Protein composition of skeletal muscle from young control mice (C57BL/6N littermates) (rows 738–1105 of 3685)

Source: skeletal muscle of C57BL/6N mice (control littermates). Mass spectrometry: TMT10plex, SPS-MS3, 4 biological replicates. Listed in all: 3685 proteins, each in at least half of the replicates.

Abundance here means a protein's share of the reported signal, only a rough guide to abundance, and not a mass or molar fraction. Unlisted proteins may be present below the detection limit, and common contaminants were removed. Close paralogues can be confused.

gene	protein_id	protein	abundance (%)
Erlin2	Q8BFZ9	Erlin-2	0.015
Map1b	P14873	Microtubule-associated protein 1B	0.015
Ddb1	Q3U1J4	DNA damage-binding protein 1	0.015
Nefh	P19246	Neurofilament heavy polypeptide	0.015
Ube2v2	Q9D2M8	Ubiquitin-conjugating enzyme E2 variant 2	0.015
Eif3b	Q8JZQ9	Eukaryotic translation initiation factor 3 subunit B	0.015
Plg	P20918	Plasminogen	0.015
Mrpl28	Q9D1B9	Large ribosomal subunit protein bL28m	0.015
Cul5	Q9D5V5	Cullin-5	0.015
Nid2	O88322	Nidogen-2	0.014
Ndufa8	Q9DCJ5	NADH dehydrogenase [ubiquinone] 1 alpha subcomplex subunit 8	0.014
Cald1	E9QA15	Caldesmon 1	0.014
Dpysl2	O08553	Dihydropyrimidinase-related protein 2	0.014
Blvrb	Q923D2	Flavin reductase (NADPH)	0.014
Ddx21	Q9JIK5	Nucleolar RNA helicase 2	0.014
Ak3	Q9WTP7	GTP:AMP phosphotransferase AK3, mitochondrial	0.014
Nfu1	Q9QZ23	NFU1 iron-sulfur cluster scaffold homolog, mitochondrial	0.014
Klhl40	Q9D783	Kelch-like protein 40	0.014
H1-1	P43275	Histone H1.1	0.014
Septin9	Q80UG5	Septin-9	0.014
Macrod1	Q922B1	ADP-ribose glycohydrolase MACROD1	0.014
Hp1bp3	Q3TEA8	Heterochromatin protein 1-binding protein 3	0.014
Qars1	Q8BML9	Glutamine--tRNA ligase	0.014
1110002E22Rik	E0CYV9	Uncharacterized protein C4orf54 homolog	0.014
Filip1	Q9CS72	Filamin-A-interacting protein 1	0.014
Ctsd	P18242	Cathepsin D	0.014
Canx	P35564	Calnexin	0.014
Spag9	Q58A65	C-Jun-amino-terminal kinase-interacting protein 4	0.014
Stbd1	Q8C7E7	Starch-binding domain-containing protein 1	0.014
Psmd13	Q9WVJ2	26S proteasome non-ATPase regulatory subunit 13	0.014
Tagln	P37804	Transgelin	0.014
F13a1	Q8BH61	Coagulation factor XIII A chain	0.014
Pbxip1	Q3TVI8	Pre-B-cell leukemia transcription factor-interacting protein 1	0.014
Acin1	Q9JIX8	Apoptotic chromatin condensation inducer in the nucleus	0.014
Ube2o	Q6ZPJ3	(E3-independent) E2 ubiquitin-conjugating enzyme UBE2O	0.014
Hnrnpa1	P49312	Heterogeneous nuclear ribonucleoprotein A1	0.014
Nudc	O35685	Nuclear migration protein nudC	0.014
Ca2	P00920	Carbonic anhydrase 2	0.014
Tars1	Q9D0R2	Threonine--tRNA ligase 1, cytoplasmic	0.014
Gcn1	E9PVA8	Stalled ribosome sensor GCN1	0.014
Txndc5	Q91W90	Thioredoxin domain-containing protein 5	0.014
Mki67	E9PVX6	Proliferation marker protein Ki-67	0.014
Gtf2i	Q9ESZ8	General transcription factor II-I	0.014
Txn	P10639	Thioredoxin	0.014
Caprin1	Q60865	Caprin-1	0.014
Smtnl2	Q8CI12	Smoothelin-like protein 2	0.014
Tcap	O70548	Telethonin	0.014
Srp72	F8VQC1	Signal recognition particle subunit SRP72	0.014
Mapre2	E9Q6X0	Microtubule-associated protein RP/EB family member 2	0.014
Pitpnb	P53811	Phosphatidylinositol transfer protein beta isoform	0.013
Xpnpep1	Q6P1B1	Xaa-Pro aminopeptidase 1	0.013
Mars1	Q68FL6	Methionine--tRNA ligase, cytoplasmic	0.013
Mrpl33	Q9CQP0	Large ribosomal subunit protein bL33m	0.013
Acot13	Q9CQR4	Acyl-coenzyme A thioesterase 13	0.013
Tecr	Q9CY27	Very-long-chain enoyl-CoA reductase	0.013
Huwe1	Q7TMY8	E3 ubiquitin-protein ligase HUWE1	0.013
Pgd	Q9DCD0	6-phosphogluconate dehydrogenase, decarboxylating	0.013
Sugt1	Q9CX34	Protein SGT1 homolog	0.013
Dnaja3	Q99M87	DnaJ homolog subfamily A member 3, mitochondrial	0.013
Hspb7	P35385	Heat shock protein beta-7	0.013
Eif3c	Q8R1B4	Eukaryotic translation initiation factor 3 subunit C	0.013
Coq7	P97478	NADPH-dependent 3-demethoxyubiquinone 3-hydroxylase, mitochondrial	0.013
Skp1	Q9WTX5	S-phase kinase-associated protein 1	0.013
Oxct1	Q9D0K2	Succinyl-CoA:3-ketoacid coenzyme A transferase 1, mitochondrial	0.013
Strn3	Q9ERG2	Striatin-3	0.013
Aldh1a1	P24549	Aldehyde dehydrogenase 1A1	0.013
Ndufc2	Q9CQ54	NADH dehydrogenase [ubiquinone] 1 subunit C2	0.013
Prph	P15331	Peripherin	0.013
Ilf3	Q9Z1X4	Interleukin enhancer-binding factor 3	0.013
Syne1	Q6ZWR6	Nesprin-1	0.013
Rps21	Q9CQR2	Small ribosomal subunit protein eS21	0.013
Rbm3	O89086	RNA-binding protein 3	0.013
Sars1	Q8C483	Serine--tRNA ligase, cytoplasmic	0.013
Hhatl	Q9D1G3	Protein-cysteine N-palmitoyltransferase HHAT-like protein	0.013
Eif4g2	Q62448	Eukaryotic translation initiation factor 4 gamma 2	0.013
Ppp1r7	Q3UM45	Protein phosphatase 1 regulatory subunit 7	0.013
Naa15	Q80UM3	N-alpha-acetyltransferase 15, NatA auxiliary subunit	0.013
Nars1	Q8BP47	Asparagine--tRNA ligase, cytoplasmic	0.013
Ahsa1	Q8BK64	Activator of 90 kDa heat shock protein ATPase homolog 1	0.013
Copb1	Q9JIF7	Coatomer subunit beta	0.013
Pgam1	Q9DBJ1	Phosphoglycerate mutase 1	0.013
Abcf1	Q6P542	ATP-binding cassette sub-family F member 1	0.013
Fth1	P09528	Ferritin heavy chain	0.013
Vat1	Q62465	Synaptic vesicle membrane protein VAT-1 homolog	0.013
Arih1	Q9Z1K5	E3 ubiquitin-protein ligase ARIH1	0.013
Septin11	Q8C1B7	Septin-11	0.013
Sec31a	Q3UPL0	Protein transport protein Sec31A	0.013
Hrg	Q9ESB3	Histidine-rich glycoprotein	0.013
Psma5	Q9Z2U1	Proteasome subunit alpha type-5	0.013
Fbp2	P70695	Fructose-1,6-bisphosphatase isozyme 2	0.013
Dtna	Q9D2N4	Dystrobrevin alpha	0.013
Thbs4	Q9Z1T2	Thrombospondin-4	0.013
Coro1c	Q9WUM4	Coronin-1C	0.013
Mapre3	Q6PER3	Microtubule-associated protein RP/EB family member 3	0.013
Clec3b	P43025	Tetranectin	0.013
Hsd17b10	Q99N15	3-hydroxyacyl-CoA dehydrogenase type-2	0.013
Psma4	Q9R1P0	Proteasome subunit alpha type-4	0.013
Arcn1	Q5XJY5	Coatomer subunit delta	0.013
Tpd52l2	Q9CYZ2	Tumor protein D54	0.013
Cops2	P61202	COP9 signalosome complex subunit 2	0.013
Pafah1b1	P63005	Platelet-activating factor acetylhydrolase IB subunit beta	0.013
Afg3l2	Q8JZQ2	Mitochondrial inner membrane m-AAA protease component AFG3L2	0.013
Ppm1a	P49443	Protein phosphatase 1A	0.013
Fscn1	Q61553	Fascin	0.013
Nsf	P46460	Vesicle-fusing ATPase	0.013
Gdi1	P50396	Rab GDP dissociation inhibitor alpha	0.013
Ubap2	Q91VX2	Ubiquitin-associated protein 2	0.013
Mat2a	Q3THS6	S-adenosylmethionine synthase isoform type-2	0.013
Prune1	Q8BIW1	Exopolyphosphatase PRUNE1	0.013
Dnaja2	Q9QYJ0	DnaJ homolog subfamily A member 2	0.013
Uchl1	Q9R0P9	Ubiquitin carboxyl-terminal hydrolase isozyme L1	0.013
Ppp3ca	P63328	Protein phosphatase 3 catalytic subunit alpha	0.012
Nomo1	Q6GQT9	BOS complex subunit NOMO1	0.012
Ide	Q9JHR7	Insulin-degrading enzyme	0.012
Raly	Q64012	RNA-binding protein Raly	0.012
Gyg1	Q9R062	Glycogenin-1	0.012
Dynll2	Q9D0M5	Dynein light chain 2, cytoplasmic	0.012
Pgls	Q9CQ60	6-phosphogluconolactonase	0.012
Cilp2	D3Z7H8	Cartilage intermediate layer protein 2	0.012
Itih4	E9PVD2	Inter alpha-trypsin inhibitor, heavy chain 4	0.012
Esyt1	Q3U7R1	Extended synaptotagmin-1	0.012
Cox7c	P17665	Cytochrome c oxidase subunit 7C, mitochondrial	0.012
Eif4g3	Q80XI3	Eukaryotic translation initiation factor 4 gamma 3	0.012
Rars1	Q9D0I9	Arginine--tRNA ligase, cytoplasmic	0.012
Rab7a	P51150	Ras-related protein Rab-7a	0.012
Dhx9	E9QNN1	ATP-dependent RNA helicase A	0.012
Rmdn1	Q9DCV4	Regulator of microtubule dynamics protein 1	0.012
Sbds	P70122	Ribosome maturation protein SBDS	0.012
Mecp2	Q9Z2D6	Methyl-CpG-binding protein 2	0.012
Fasn	P19096	Fatty acid synthase	0.012
Pex19	Q8VCI5	Peroxisomal biogenesis factor 19	0.012
Lpp	Q8BFW7	Lipoma-preferred partner homolog	0.012
Ubap2l	Q80X50	Ubiquitin-associated protein 2-like	0.012
Ybx3	Q9JKB3	Y-box-binding protein 3	0.012
Tgfbi	P82198	Transforming growth factor-beta-induced protein ig-h3	0.012
Prob1	A0A087WR45	Proline rich basic protein 1	0.012
Uggt1	Q6P5E4	UDP-glucose:glycoprotein glucosyltransferase 1	0.012
Pitpna	P53810	Phosphatidylinositol transfer protein alpha isoform	0.012
Tars3	Q8BLY2	Threonine--tRNA ligase 2, cytoplasmic	0.012
Gbe1	Q9D6Y9	1,4-alpha-glucan-branching enzyme	0.012
Rad23b	P54728	UV excision repair protein RAD23 homolog B	0.012
Dnajb4	Q9D832	DnaJ homolog subfamily B member 4	0.012
Tra2b	P62996	Transformer-2 protein homolog beta	0.012
Slmap	Q3URD3	Sarcolemmal membrane-associated protein	0.012
Eci2	Q9WUR2	Enoyl-CoA delta isomerase 2	0.012
Kpnb1	P70168	Importin subunit beta-1	0.012
Klc1	O88447	Kinesin light chain 1	0.012
Mapkapk2	P49138	MAP kinase-activated protein kinase 2	0.012
Sec16a	E9QAT4	Protein transport protein Sec16A	0.012
Rab10	P61027	Ras-related protein Rab-10	0.012
Blvra	Q9CY64	Biliverdin reductase A	0.012
Pkia	P63248	cAMP-dependent protein kinase inhibitor alpha	0.012
Hibadh	Q99L13	3-hydroxyisobutyrate dehydrogenase, mitochondrial	0.011
Apobec2	Q9WV35	C->U-editing enzyme APOBEC-2	0.011
Cfh	P06909	Complement factor H	0.011
Hint2	Q9D0S9	Adenosine 5'-monophosphoramidase HINT2	0.011
Acad8	Q9D7B6	Isobutyryl-CoA dehydrogenase, mitochondrial	0.011
Vta1	Q9CR26	Vacuolar protein sorting-associated protein VTA1 homolog	0.011
Tuba8	Q9JJZ2	Tubulin alpha-8 chain	0.011
Psmb7	P70195	Proteasome subunit beta type-7	0.011
Cul3	Q9JLV5	Cullin-3	0.011
Farsb	Q9WUA2	Phenylalanine--tRNA ligase beta subunit	0.011
Ddx46	Q569Z5	Probable ATP-dependent RNA helicase DDX46	0.011
Comt	O88587	Catechol O-methyltransferase	0.011
Sh3bgrl	Q9JJU8	Adapter Sh3bgrl	0.011
Plin3	Q9DBG5	Perilipin-3	0.011
G3bp2	P97379	Ras GTPase-activating protein-binding protein 2	0.011
Pfdn6	Q03958	Prefoldin subunit 6	0.011
Dync1li1	Q8R1Q8	Cytoplasmic dynein 1 light intermediate chain 1	0.011
Psma6	Q9QUM9	Proteasome subunit alpha type-6	0.011
Dusp3	Q9D7X3	Dual specificity protein phosphatase 3	0.011
Mrpl16	Q99N93	Large ribosomal subunit protein uL16m	0.011
Capns1	O88456	Calpain small subunit 1	0.011
Top2b	Q64511	DNA topoisomerase 2-beta	0.011
Hnrnpul2	Q00PI9	Heterogeneous nuclear ribonucleoprotein U-like protein 2	0.011
Larp1	Q6ZQ58	La-related protein 1	0.011
Elavl1	P70372	ELAV-like protein 1	0.011
Uchl3/Uchl4	Q9JKB1	Ubiquitin carboxyl-terminal hydrolase isozyme L3	0.011
Pgp	Q8CHP8	Glycerol-3-phosphate phosphatase	0.011
Mylpf	F6ULR7	Myosin light chain, phosphorylatable, fast skeletal muscle	0.011
Pxn	Q8VI36	Paxillin	0.011
Banf1	O54962	Barrier-to-autointegration factor	0.011
Hnrnpf	Q9Z2X1	Heterogeneous nuclear ribonucleoprotein F	0.011
Pccb	Q99MN9	Propionyl-CoA carboxylase beta chain, mitochondrial	0.011
Txndc12	Q9CQU0	Thioredoxin domain-containing protein 12	0.011
Ubxn1	Q922Y1	UBX domain-containing protein 1	0.011
Plaa	P27612	Phospholipase A-2-activating protein	0.011
U2af1	Q9D883	Splicing factor U2AF 35 kDa subunit	0.011
Ociad1	Q9CRD0	OCIA domain-containing protein 1	0.011
Serpinf1	P97298	Pigment epithelium-derived factor	0.011
Ppp3r1	Q63810	Calcineurin subunit B type 1	0.011
Ddx17	Q501J6	Probable ATP-dependent RNA helicase DDX17	0.011
Styxl2	Q148W8	Serine/threonine/tyrosine-interacting-like protein 2	0.011
Thrap3	Q569Z6	Thyroid hormone receptor-associated protein 3	0.011
Bcap31	Q61335	B-cell receptor-associated protein 31	0.011
Kif1c	O35071	Kinesin-like protein KIF1C	0.011
Gm20441	G3UYJ7	glutathione transferase	0.011
Bpgm	P15327	Bisphosphoglycerate mutase	0.011
Trim55	G3X8Y1	Tripartite motif-containing 55	0.011
Ap1b1	O35643	AP-1 complex subunit beta-1	0.011
Top1	Q04750	DNA topoisomerase 1	0.011
Eif3g	Q9Z1D1	Eukaryotic translation initiation factor 3 subunit G	0.011
Prep	Q9QUR6	Prolyl endopeptidase	0.011
Tnc	Q80YX1	Tenascin	0.011
Fkbp1a	P26883	Peptidyl-prolyl cis-trans isomerase FKBP1A	0.011
Clic1	Q9Z1Q5	Chloride intracellular channel protein 1	0.01
Ndufs7	Q9DC70	NADH dehydrogenase [ubiquinone] iron-sulfur protein 7, mitochondrial	0.01
Cbr2	P08074	Carbonyl reductase [NADPH] 2	0.01
Cdh13	Q9WTR5	Cadherin-13	0.01
Actr3	Q99JY9	Actin-related protein 3	0.01
Pin4	Q9CWW6	Peptidyl-prolyl cis-trans isomerase NIMA-interacting 4	0.01
Nfix	Q3TYK3	Nuclear factor 1	0.01
Col3a1	P08121	Collagen alpha-1(III) chain	0.01
Dpy30	Q99LT0	Protein dpy-30 homolog	0.01
Snx5	Q9D8U8	Sorting nexin-5	0.01
Srsf3	P84104	Serine/arginine-rich splicing factor 3	0.01
Akr7a2	Q8CG76	Aflatoxin B1 aldehyde reductase member 2	0.01
Nek7	Q9ES74	Serine/threonine-protein kinase Nek7	0.01
Sh3glb1	Q9JK48	Endophilin-B1	0.01
Itih2	Q61703	Inter-alpha-trypsin inhibitor heavy chain H2	0.01
Rbm14	Q8C2Q3	RNA-binding protein 14	0.01
Ckb	Q04447	Creatine kinase B-type	0.01
Cops3	O88543	COP9 signalosome complex subunit 3	0.01
Ube2m	P61082	NEDD8-conjugating enzyme Ubc12	0.01
Serpina1b	P22599	Alpha-1-antitrypsin 1-2	0.01
Smarcc2	Q6PDG5	SWI/SNF complex subunit SMARCC2	0.01
Phgdh	Q61753	D-3-phosphoglycerate dehydrogenase	0.01
Srp54	P14576	Signal recognition particle subunit SRP54	0.01
Napg	Q9CWZ7	Gamma-soluble NSF attachment protein	0.01
Dpp3	Q99KK7	Dipeptidyl peptidase 3	0.01
Eftud2	O08810	116 kDa U5 small nuclear ribonucleoprotein component	0.01
Mtatp8	P03930	ATP synthase F(0) complex subunit 8	0.01
Stoml2	Q99JB2	Stomatin-like protein 2, mitochondrial	0.01
Impa1	O55023	Inositol monophosphatase 1	0.01
Ccdc47	Q9D024	PAT complex subunit CCDC47	0.01
Cotl1	Q9CQI6	Coactosin-like protein	0.01
Uchl5	Q9WUP7	Ubiquitin carboxyl-terminal hydrolase isozyme L5	0.01
Erc1	Q99MI1	ELKS/Rab6-interacting/CAST family member 1	0.01
Nol3	Q9D1X0	Nucleolar protein 3	0.01
Cspg4	Q8VHY0	Chondroitin sulfate proteoglycan 4	0.01
Naa50	Q6PGB6	N-alpha-acetyltransferase 50	0.0099
Rac1	P63001	Ras-related C3 botulinum toxin substrate 1	0.0099
Anp32e	P97822	Acidic leucine-rich nuclear phosphoprotein 32 family member E	0.0099
Srrm2	Q8BTI8	Serine/arginine repetitive matrix protein 2	0.0099
Scrn3	Q3TMH2	Secernin-3	0.0099
Arl6ip5	Q8R5J9	PRA1 family protein 3	0.0099
Cops5	O35864	COP9 signalosome complex subunit 5	0.0098
Pmp2	P24526	Myelin P2 protein	0.0098
Itih3	Q61704	Inter-alpha-trypsin inhibitor heavy chain H3	0.0098
Bola1	Q9D8S9	BolA-like protein 1	0.0098
Fech	P22315	Ferrochelatase, mitochondrial	0.0098
Atxn2l	Q7TQH0	Ataxin-2-like protein	0.0098
Uaca	Q8CGB3	Uveal autoantigen with coiled-coil domains and ankyrin repeats	0.0097
Pak2	Q8CIN4	Serine/threonine-protein kinase PAK 2	0.0097
Pfn2	Q9JJV2	Profilin-2	0.0097
Perm1	Q149B8	PGC-1 and ERR-induced regulator in muscle protein 1	0.0097
Bpnt1	A0A1B0GRV0	3'(2'),5'-bisphosphate nucleotidase 1	0.0097
Col4a2	P08122	Collagen alpha-2(IV) chain	0.0097
Dync1i2	O88487	Cytoplasmic dynein 1 intermediate chain 2	0.0097
Flot1	O08917	Flotillin-1	0.0097
Chd4	Q6PDQ2	Chromodomain-helicase-DNA-binding protein 4	0.0097
Ltf	P08071	Lactotransferrin	0.0097
Grpel1	Q99LP6	GrpE protein homolog 1, mitochondrial	0.0097
Lcp1	Q61233	Plastin-2	0.0097
Sub1	P11031	Activated RNA polymerase II transcriptional coactivator p15	0.0096
Tsg101	Q61187	Tumor susceptibility gene 101 protein	0.0096
Atad1	Q9D5T0	Outer mitochondrial transmembrane helix translocase	0.0096
Mccc2	Q3ULD5	Methylcrotonoyl-CoA carboxylase beta chain, mitochondrial	0.0096
Pfdn2	O70591	Prefoldin subunit 2	0.0095
Pcolce	Q61398	Procollagen C-endopeptidase enhancer 1	0.0095
Rsu1	Q01730	Ras suppressor protein 1	0.0095
Pcyt1a	P49586	Choline-phosphate cytidylyltransferase A	0.0095
Vbp1	P61759	Prefoldin subunit 3	0.0095
Psmd6	Q99JI4	26S proteasome non-ATPase regulatory subunit 6	0.0095
Acyp1	P56376	Acylphosphatase-1	0.0095
Cse1l	Q9ERK4	Exportin-2	0.0095
Msi2	Q920Q6	RNA-binding protein Musashi homolog 2	0.0094
Sdr39u1	Q5M8N4	Epimerase family protein SDR39U1	0.0094
Acad9	Q8JZN5	Complex I assembly factor ACAD9, mitochondrial	0.0094
Ube2d3	P61079	Ubiquitin-conjugating enzyme E2 D3	0.0094
Ensa	P60840	Alpha-endosulfine	0.0094
Npepl1	Q6NSR8	Probable aminopeptidase NPEPL1	0.0094
Ube2k	P61087	Ubiquitin-conjugating enzyme E2 K	0.0093
Itpa	Q9D892	Inosine triphosphate pyrophosphatase	0.0093
Ppp2r2a	Q6P1F6	Serine/threonine-protein phosphatase 2A 55 kDa regulatory subunit B alpha isoform	0.0093
Atp6v1b2	P62814	V-type proton ATPase subunit B, brain isoform	0.0093
Scarb2	O35114	Lysosome membrane protein 2	0.0093
Rhoa	Q9QUI0	Transforming protein RhoA	0.0093
Map2k4	P47809	Dual specificity mitogen-activated protein kinase kinase 4	0.0093
Gfm2	Q8R2Q4	Ribosome-releasing factor 2, mitochondrial	0.0093
Snx1	Q9WV80	Sorting nexin-1	0.0093
Gpc1	Q9QZF2	Glypican-1	0.0093
Eif4b	Q8BGD9	Eukaryotic translation initiation factor 4B	0.0093
Sec23ip	Q6NZC7	SEC23-interacting protein	0.0093
Cst3	P21460	Cystatin-C	0.0092
Epb41	P48193	Protein 4.1	0.0092
Ckap5	A2AGT5	Cytoskeleton-associated protein 5	0.0092
Trip10	Q8CJ53	Cdc42-interacting protein 4	0.0092
Apeh	Q8R146	Acylamino-acid-releasing enzyme	0.0092
Fam162a	Q9D6U8	Protein FAM162A	0.0092
Pmm2	Q9Z2M7	Phosphomannomutase 2	0.0092
Abhd11	Q8K4F5	sn-1-specific diacylglycerol lipase ABHD11	0.0092
Mrpl11	Q9CQF0	Large ribosomal subunit protein uL11m	0.0092
Col15a1	O35206	Collagen alpha-1(XV) chain	0.0092
Gripap1	Q8VD04	GRIP1-associated protein 1	0.0092
Actr1b	Q8R5C5	Beta-centractin	0.0092
Cox7a1	P56392	Cytochrome c oxidase subunit 7A1, mitochondrial	0.0091
Hook3	Q8BUK6	Protein Hook homolog 3	0.0091
Ybx1	P62960	Y-box-binding protein 1	0.0091
Clu	Q06890	Clusterin	0.0091
Samm50	Q8BGH2	Sorting and assembly machinery component 50 homolog	0.0091
Cast	P51125	Calpastatin	0.0091
Acot9/Acot10	Q9R0X4	Acyl-coenzyme A thioesterase 9, mitochondrial	0.0091
Mtpn	P62774	Myotrophin	0.0091
F2	P19221	Prothrombin	0.0091
Col5a2	Q3U962	Collagen alpha-2(V) chain	0.009
Carnmt1	Q80UY1	Carnosine N-methyltransferase	0.009
Ywhah	P68510	14-3-3 protein eta	0.009
Add1	Q9QYC0	Alpha-adducin	0.009
Mapre1	Q61166	Microtubule-associated protein RP/EB family member 1	0.009
Mrrf	Q9D6S7	Ribosome-recycling factor, mitochondrial	0.009
Psap	Q61207	Prosaposin	0.009
Itsn1	E9Q3I4	Intersectin-1	0.009
Fmod	P50608	Fibromodulin	0.009
Pfdn1	Q9CWM4	Prefoldin subunit 1	0.0089
Art3	Q8R2G4	Ecto-ADP-ribosyltransferase 3	0.0089
Ddx23	D3Z0M9	Probable ATP-dependent RNA helicase DDX23	0.0089
Prkab2	Q6PAM0	5'-AMP-activated protein kinase subunit beta-2	0.0089
Dffa	O54786	DNA fragmentation factor subunit alpha	0.0089
Dnajc7	Q9QYI3	DnaJ homolog subfamily C member 7	0.0089
Psmb4	P99026	Proteasome subunit beta type-4	0.0089
Hspb6	Q5EBG6	Heat shock protein beta-6	0.0089
Gamt	O35969	Guanidinoacetate N-methyltransferase	0.0089
Cyb5r1	Q9DB73	NADH-cytochrome b5 reductase 1	0.0089
Rab1a	P62821	Ras-related protein Rab-1A	0.0089
Mpi	Q924M7	Mannose-6-phosphate isomerase	0.0089
Prdx3	P20108	Thioredoxin-dependent peroxide reductase, mitochondrial	0.0088
Gstk1	Q9DCM2	Glutathione S-transferase kappa 1	0.0088
Hbb-b1	P02088	Hemoglobin subunit beta-1	0.0087
Sgcd	P82347	Delta-sarcoglycan	0.0087
Lrrc59	Q922Q8	Leucine-rich repeat-containing protein 59	0.0087
S100a13	P97352	Protein S100-A13	0.0087
Sgcb	P82349	Beta-sarcoglycan	0.0087
Camk2b	P28652	Calcium/calmodulin-dependent protein kinase type II subunit beta	0.0087
Clasp1	A0A087WNW8	CLIP-associating protein 1	0.0087
Chtop	Q9CY57	Chromatin target of PRMT1 protein	0.0087
Serpina6	Q06770	Corticosteroid-binding globulin	0.0087
Tcof1	O08784	Treacle protein	0.0087
Tmsb4x	P20065	Thymosin beta-4	0.0086
Me1	P06801	NADP-dependent malic enzyme	0.0086
Snx6	Q6P8X1	Sorting nexin-6	0.0086
Add3	Q9QYB5	Gamma-adducin	0.0086
Pls3	Q99K51	Plastin-3	0.0085
Dnaja4	Q9JMC3	DnaJ homolog subfamily A member 4	0.0085
Dnm2	G3X9G4	Dynamin-2	0.0085
Btf3l4	Q9CQH7	Transcription factor BTF3 homolog 4	0.0085
Pcnt	P48725	Pericentrin	0.0085
Hnrnpul1	Q8VDM6	Heterogeneous nuclear ribonucleoprotein U-like protein 1	0.0085
Myl12b	Q3THE2	Myosin regulatory light chain 12B	0.0085
Cp	G3X9T8	Ceruloplasmin	0.0085
Smtnl1	Q99LM3	Smoothelin-like protein 1	0.0085
Mpc1	P63030	Mitochondrial pyruvate carrier 1	0.0085
Cd36	Q08857	Platelet glycoprotein 4	0.0085
Ddah2	Q99LD8	Putative hydrolase DDAH2	0.0085
Sh3gl1	Q62419	Endophilin-A2	0.0085
Eif4e	P63073	Eukaryotic translation initiation factor 4E	0.0084
Tubb2a	Q7TMM9	Tubulin beta-2A chain	0.0084
Ppic	P30412	Peptidyl-prolyl cis-trans isomerase C	0.0084